Ptrhd1, peptidyl-tRNA hydrolase, Rattus norvegicus [D3ZBG6]

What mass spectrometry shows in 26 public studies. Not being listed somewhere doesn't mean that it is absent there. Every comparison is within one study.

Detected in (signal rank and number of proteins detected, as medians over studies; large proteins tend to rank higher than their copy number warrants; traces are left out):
  cerebral cortex  #1600 of 3900 (1 study)
  trigeminal ganglion  #1900 of 4800 (1 study)
  glomerulus  #2300 of 6200 (1 study)
  spinal cord  #2600 of 7100 (1 study)
  INS-1E cells  #2500 of 6300 (2 studies, 1600 to 3400)
  testis  #2300 of 5600 (1 study)
  cerebellar white matter  #2300 of 4900 (1 study)
  skeletal muscle  #1900 of 3400 (1 study)
  cardiomyocytes  #2100 of 4000 (1 study)
  kidney  #3100 of 7300 (3 studies, 2500 to 3800)
  frontal cortex  #2700 of 4800 (1 study)
  hippocampus  #3200 of 6800 (2 studies, 2300 to 4100)
  kidney tubules  #3000 of 5900 (1 study)
  INS-1 cells  #2700 of 4600 (1 study)
  lung  #3500 of 7600 (2 studies, 2900 to 4100)
  neurointermediate lobe of pituitary  #3400 of 7400 (2 studies, 2500 to 4400)
  heart left ventricle  #2500 of 3900 (1 study)
  cerebellum molecular layer  #3000 of 5100 (1 study)
  thymus  #2600 of 3800 (1 study)
  left atrium  #3200 of 5600 (1 study)
  cortical neurons  #2900 of 4700 (1 study)
  heart  #3400 of 6400 (3 studies, 2500 to 4000)
  left ventricle  #3200 of 5400 (1 study)
  right ventricle  #3500 of 5300 (1 study)
  NR8383 cells  #4100 of 6000 (1 study)
  primitive heart tube  #4900 of 7100 (1 study)

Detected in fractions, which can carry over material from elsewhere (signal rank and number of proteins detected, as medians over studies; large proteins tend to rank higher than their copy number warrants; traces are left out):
  INS-1E cells, cytoplasm  #1300 of 6800 (1 study)

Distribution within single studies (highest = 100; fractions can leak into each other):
  fractions of INS-1E cells: cytoplasm 100, whole 24, membranes 10, nucleus 2

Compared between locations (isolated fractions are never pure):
  cytoplasm vs total lysate — Rattus norvegicus INS-1E cells — 3.1-fold higher (n=3)
  membrane fraction vs total lysate — Rattus norvegicus INS-1E cells — 2.5-fold lower (n=3)
  nucleus vs total lysate — Rattus norvegicus INS-1E cells — 11-fold lower (n=3)